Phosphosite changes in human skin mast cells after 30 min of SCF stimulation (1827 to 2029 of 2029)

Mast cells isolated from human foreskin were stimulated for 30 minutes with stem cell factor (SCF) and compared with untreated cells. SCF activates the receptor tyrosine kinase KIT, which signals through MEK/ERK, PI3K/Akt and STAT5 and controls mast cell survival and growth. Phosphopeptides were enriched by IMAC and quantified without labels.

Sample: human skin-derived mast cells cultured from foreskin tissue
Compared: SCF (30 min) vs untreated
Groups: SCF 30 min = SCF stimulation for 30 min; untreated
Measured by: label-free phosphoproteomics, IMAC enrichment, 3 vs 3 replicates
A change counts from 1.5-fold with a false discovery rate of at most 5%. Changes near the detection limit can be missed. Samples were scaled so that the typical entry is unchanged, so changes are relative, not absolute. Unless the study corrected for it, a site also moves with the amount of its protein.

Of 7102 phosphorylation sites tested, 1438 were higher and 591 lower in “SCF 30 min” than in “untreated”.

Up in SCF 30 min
NDEL1 S194 and/or S198 [Q9GZM8] [2x, 3/3 agree]
AHNAK S5589 [Q09666] [2x, 3/3 agree]
AHNAK S5641 [Q09666] [2x, 3/3 agree]
CHAMP1 S405 [Q96JM3] [2x, 3/3 agree]
DNAJC9 S109 [Q8WXX5] [2x, 3/3 agree]
NFIC S323 [P08651] [2x, 2/2 agree]
RAB44 T434 [Q7Z6P3] [2x, 3/3 agree]
SPHK2 S387 [Q9NRA0] [2x, 2/2 agree]
SLC4A2 S243 [P04920] [2x, 2/2 agree]
RAB44 S339 [Q7Z6P3] [2x, 3/3 agree]
MICAL3 S1152 [Q7RTP6] [2x, 3/3 agree]
LNPK S321 [Q9C0E8] [2x, 3/3 agree]
CIC S1340 [Q96RK0] [2x, 3/3 agree]
RABGAP1L S119 [A0A0C4DG54] [2x, 3/3 agree]
MAVS S152 [Q7Z434] [2x, 3/3 agree]
NBN S432 [O60934] [2x, 3/3 agree]
TRPV2 S3 [Q9Y5S1] [2x, 3/3 agree]
TRAF4 S426 [Q9BUZ4] [2x, 3/3 agree]
ADD3 S42 [Q9UEY8] [2x, 3/3 agree]
ATF7IP S559 [Q6VMQ6] [2x, 2/2 agree]
MTA1 S522 [Q13330] [2x, 2/2 agree]
PIK3R1 Y580 [P27986] [2x, 3/3 agree]
IQGAP1 S2 [P46940] [2x, 3/3 agree]
DOCK7 S1306 [Q96N67] [2x, 3/3 agree]
PKDREJ Y862 [Q9NTG1] [2x, 2/2 agree]
RABEP2 S204 [Q9H5N1] [2x, 3/3 agree]
PKN2 S583 [Q16513] [2x, 3/3 agree]
LBR S99 [Q14739] [2x, 3/3 agree]
HDAC4 S565 [P56524] [2x, 3/3 agree]
PRRC2C T1965 [Q9Y520] [2x, 3/3 agree]
FCHO2 T453 [Q0JRZ9] [2x, 3/3 agree]
LAMTOR1 S27 [Q6IAA8] [2x, 3/3 agree]
CAVIN1 S167 [Q6NZI2] [2x, 3/3 agree]
ATP10D S613 [Q9P241] [2x, 3/3 agree]
LARP4B S498 [Q92615] [2x, 3/3 agree]
RANBP2 S955 [P49792] [2x, 3/3 agree]
ACTB/ACTG1/ACTC1/… S33 [P60709] [2x, 3/3 agree]
LYST S2264 [Q99698] [1.9x, 3/3 agree]
PDCD4 S313 [Q53EL6] [1.9x, 3/3 agree]
RAB44 S509 [Q7Z6P3] [1.9x, 3/3 agree]
AHNAK S41 [Q09666] [1.9x, 3/3 agree]
GPATCH8 S1009 [Q9UKJ3] [1.9x, 3/3 agree]
UBR1 T21 [Q8IWV7] [1.9x, 3/3 agree]
BACC1 S110 [Q8IXM2] [1.9x, 3/3 agree]
KMT2B S2348 [Q9UMN6] [1.9x, 3/3 agree]
ZYX S281 [Q15942] [1.9x, 3/3 agree]
OSBPL5 Y106 [Q9H0X9] [1.9x, 3/3 agree]
SRRM2 S456 [Q9UQ35] [1.9x, 3/3 agree]
SHKBP1 T696 [Q8TBC3] [1.9x, 3/3 agree]
RPS6KA5 S628 [O75582] [1.9x, 2/2 agree]
C16orf54 T71 [Q6UWD8] [1.9x, 3/3 agree]
BCL9L S25 [Q86UU0] [1.9x, 3/3 agree]
EVI2B S268 [P34910] [1.9x, 3/3 agree]
CASS4 S305 [Q9NQ75] [1.9x, 3/3 agree]
STING1 S345 [Q86WV6] [1.9x, 3/3 agree]
RING1 S248 [Q06587] [1.9x, 3/3 agree]
MECP2 S423 [P51608] [1.9x, 3/3 agree]
AHCTF1 S1925 [Q8WYP5] [1.9x, 3/3 agree]
HIRIP3 S370 [Q9BW71] [1.9x, 3/3 agree]
CD2AP S582 [Q9Y5K6] [1.9x, 3/3 agree]
CAPZB S2 [P47756] [1.9x, 3/3 agree]
SETX T2474 [Q7Z333] [1.9x, 3/3 agree]
SYNJ1 S1565 [O43426] [1.9x, 3/3 agree]
TARBP2 S152 [Q15633] [1.9x, 3/3 agree]
PDLIM5 S313 [Q96HC4] [1.9x, 3/3 agree]
EIF2S2 S13 [P20042] [1.9x, 3/3 agree]
ZNF592 S334 [Q92610] [1.9x, 3/3 agree]
NHSL3 S409 [Q9P206] [1.9x, 2/2 agree]
SIGLEC9 Y456 [Q9Y336] [1.9x, 3/3 agree]
RB1CC1 S653 [Q8TDY2] [1.9x, 3/3 agree]
MYO9B S1267 [Q13459] [1.9x, 3/3 agree]
C3AR1 S470 [Q16581] [1.9x, 3/3 agree]
WNK1 S167 [Q9H4A3] [1.9x, 2/2 agree]
GRK2 S670 [P25098] [1.9x, 3/3 agree]
ENSA S109 [O43768] [1.9x, 3/3 agree]
PI4KA S260 [P42356] [1.8x, 3/3 agree]
PRRC2C S2105 [Q9Y520] [1.8x, 3/3 agree]
GORASP2 S451 [Q9H8Y8] [1.8x, 2/2 agree]
NSF S207 [P46459] [1.8x, 3/3 agree]
RPTOR S863 [Q8N122] [1.8x, 3/3 agree]
RING1 S38 [Q06587] [1.8x, 3/3 agree]
ANKRD11 S1792 [Q6UB99] [1.8x, 3/3 agree]
MCRS1 S108 [Q96EZ8] [1.8x, 3/3 agree]
RHEX Y141 [Q6ZWK4] [1.8x, 3/3 agree]
HSPB1 S82 [P04792] [1.8x, 3/3 agree]
BAZ2A S1397 [Q9UIF9] [1.8x, 3/3 agree]
EPB41L1 S437 [Q9H4G0] [1.8x, 3/3 agree]
MED14 S617 [O60244] [1.8x, 3/3 agree]
SEPTIN9 S160 [Q9UHD8] [1.8x, 2/2 agree]
PXN S85 [P49023] [1.8x, 3/3 agree]
HAVCR2 S238 [Q8TDQ0] [1.8x, 3/3 agree]
PAG1 S298 [Q9NWQ8] [1.8x, 3/3 agree]
SCAMP3 S32 [O14828] [1.8x, 3/3 agree]
SUPT7L S108 [O94864] [1.8x, 3/3 agree]
RERE S1266 [Q9P2R6] [1.8x, 2/2 agree]
VAPB S158 [O95292] [1.8x, 3/3 agree]
NUMA1 T2000 [Q14980] [1.8x, 3/3 agree]
TUBA4A S158 [P68366] [1.8x, 3/3 agree]
HCLS1 T308 [P14317] [1.8x, 3/3 agree]
PHF12 T586 [Q96QT6] [1.8x, 3/3 agree]
NBEAL2 S2739 [Q6ZNJ1] [1.8x, 2/2 agree]
TCOF1 S1350 [Q13428] [1.8x, 3/3 agree]
SERINC1 S361 [Q9NRX5] [1.8x, 2/2 agree]
SRRM2 S2382 [Q9UQ35] [1.8x, 3/3 agree]
WDR44 S262 [Q5JSH3] [1.8x, 3/3 agree]
BIN2 S437 [A0A0A0MT10] [1.8x, 3/3 agree]
SRRM2 S1188 [Q9UQ35] [1.8x, 2/2 agree]
ESYT1 S1067 [Q9BSJ8] [1.8x, 2/2 agree]
CHAMP1 S108 [Q96JM3] [1.8x, 3/3 agree]
CCNYL1/CCNY S88 [Q8N7R7] [1.8x, 3/3 agree]
PLEC S4386 [Q15149] [1.8x, 3/3 agree]
LAX1 S118 [Q8IWV1] [1.8x, 3/3 agree]
DCAF12 S15 [Q5T6F0] [1.8x, 3/3 agree]
SEC23IP S926 [Q9Y6Y8] [1.8x, 2/2 agree]
MAP3K2 S331 [Q9Y2U5] [1.8x, 3/3 agree]
KRT1 S344 [P04264] [1.8x, 3/3 agree]
VAMP8 S55 [Q9BV40] [1.8x, 3/3 agree]
RAB44 S569 [Q7Z6P3] [1.8x, 3/3 agree]
PSEN2 S22 [P49810] [1.8x, 3/3 agree]
DCAF5 S648 [Q96JK2] [1.8x, 3/3 agree]
YTHDC1 S308 [Q96MU7] [1.8x, 3/3 agree]
TMBIM1 S83 [Q969X1] [1.8x, 3/3 agree]
ATG9A S761 [Q7Z3C6] [1.8x, 3/3 agree]
RFX7 T988 [Q2KHR2] [1.8x, 3/3 agree]
LAT2 S167 [Q9GZY6] [1.8x, 3/3 agree]
TRUB1 S11 [Q8WWH5] [1.8x, 3/3 agree]
ADGRE5 S831 [P48960] [1.8x, 3/3 agree]
NCOA3 S694 [Q9Y6Q9] [1.8x, 3/3 agree]
RHEX S49 [Q6ZWK4] [1.8x, 3/3 agree]
STXBP5 S902 [Q5T5C0] [1.8x, 3/3 agree]
CD44 S686 [P16070] [1.8x, 3/3 agree]
PPP1R3D S46 [O95685] [1.8x, 2/2 agree]
PAK1 S144 [Q13153] [1.8x, 3/3 agree]
CBX6 S301 [O95503] [1.7x, 3/3 agree]
ACSL4 S674 [O60488] [1.7x, 3/3 agree]
WIPF1 S340 [O43516] [1.7x, 3/3 agree]
BORCS6 S93 [Q96GS4] [1.7x, 3/3 agree]
SF3B1 S129 [O75533] [1.7x, 3/3 agree]
HERC1 S2720 [Q15751] [1.7x, 3/3 agree]
COPB2 S859 [P35606] [1.7x, 3/3 agree]
ZC3H18 S6 [Q86VM9] [1.7x, 3/3 agree]
DHCR7 S14 [Q9UBM7] [1.7x, 3/3 agree]
SERBP1 S221 [Q8NC51] [1.7x, 3/3 agree]
DMD S3623 [P11532] [1.7x, 3/3 agree]
PPP4R2 S159 [Q9NY27] [1.7x, 3/3 agree]
SF3B1 T426 [O75533] [1.7x, 3/3 agree]
CIC S1082 [Q96RK0] [1.7x, 3/3 agree]
TNIK S570 [Q9UKE5] [1.7x, 3/3 agree]
TBC1D4 S787 [O60343] [1.7x, 2/2 agree]
RRP1B S732 [Q14684] [1.7x, 3/3 agree]
HNRNPH2 S104 [P55795] [1.7x, 3/3 agree]
MAP2K2 S23 [P36507] [1.7x, 3/3 agree]
PTK2B S375 [Q14289] [1.7x, 3/3 agree]
BIN2 S266 [A0A0A0MT10] [1.7x, 3/3 agree]
KHSRP S125 [Q92945] [1.7x, 3/3 agree]
PPP1R18 S195 [Q6NYC8] [1.7x, 3/3 agree]
JPT1 S80 [Q9UK76] [1.7x, 3/3 agree]
RB1 T373 [P06400] [1.7x, 3/3 agree]
SRSF5 S229 [Q13243] [1.7x, 3/3 agree]
ROCK1 S533 [Q13464] [1.7x, 3/3 agree]
RBM15B S267 [Q8NDT2] [1.7x, 3/3 agree]
MAP2 T1656 [P11137] [1.7x, 3/3 agree]
PANK2 S189 [Q9BZ23] [1.7x, 3/3 agree]
CTTN T401 [Q14247] [1.7x, 3/3 agree]
TMEM41B S10 [Q5BJD5] [1.6x, 3/3 agree]
MTCL1 S776 [Q9Y4B5] [1.6x, 3/3 agree]
CIC S664 [Q96RK0] [1.6x, 3/3 agree]
TRIO S1724 [O75962] [1.6x, 3/3 agree]
AMPD2 S46 [Q01433] [1.6x, 3/3 agree]
ANKRD13D T556 [Q6ZTN6] [1.6x, 3/3 agree]
AKAP5 S81 [P24588] [1.6x, 3/3 agree]
PQLC1 S110 [K7ERV4] [1.6x, 3/3 agree]
ARHGEF6 S225 [Q15052] [1.6x, 3/3 agree]
ZEB2 S647 [O60315] [1.6x, 3/3 agree]
FCER1G T75 [P30273] [1.6x, 3/3 agree]
MLPH S510 [Q9BV36] [1.6x, 3/3 agree]
MAP4K4 S900 [O95819] [1.6x, 3/3 agree]
TDRD7 S319 [Q8NHU6] [1.6x, 3/3 agree]
NHSL3 S342 [Q9P206] [1.6x, 3/3 agree]
AHNAK2 S1172 [Q8IVF2] [1.6x, 3/3 agree]
MCTP2 S11 [Q6DN12] [1.6x, 3/3 agree]
IQGAP2 S396 [Q13576] [1.6x, 3/3 agree]
INPP5D T963 [Q92835] [1.6x, 3/3 agree]
PI4K2A S51 [Q9BTU6] [1.6x, 3/3 agree]
CD44 S697 [P16070] [1.6x, 3/3 agree]
RAB44 S131 [Q7Z6P3] [1.6x, 3/3 agree]
TUBA3C/TUBA1B/TUBA4A/… S158 [P0DPH7] [1.6x, 3/3 agree]
DNAJC8 S35 [O75937] [1.6x, 3/3 agree]
NUP98 S1028 [P52948] [1.6x, 3/3 agree]
INPP5D S243 [Q92835] [1.6x, 3/3 agree]
SNX17 S440 [Q15036] [1.6x, 2/2 agree]
RBM8A S42 [Q9Y5S9] [1.5x, 3/3 agree]
ZC3H11B/ZC3H11A S759 [A0A1B0GTU1] [1.5x, 3/3 agree]
MAP7D1 S460 [Q3KQU3] [1.5x, 3/3 agree]
VIM S205 [P08670] [1.5x, 3/3 agree]
IQGAP2 S16 [Q13576] [1.5x, 3/3 agree]
ZC3HAV1 T273 [Q7Z2W4] [1.5x, 3/3 agree]
TMC8 S658 [Q8IU68] [1.5x, 3/3 agree]
NUFIP2 S572 [Q7Z417] [1.5x, 3/3 agree]
NCL S67 [P19338] [1.5x, 3/3 agree]
WDR44 S96 [Q5JSH3] [1.5x, 3/3 agree]
NDRG2 T330 [Q9UN36] [1.5x, 3/3 agree]
ZMYM2 S838 [Q9UBW7] [1.5x, 3/3 agree]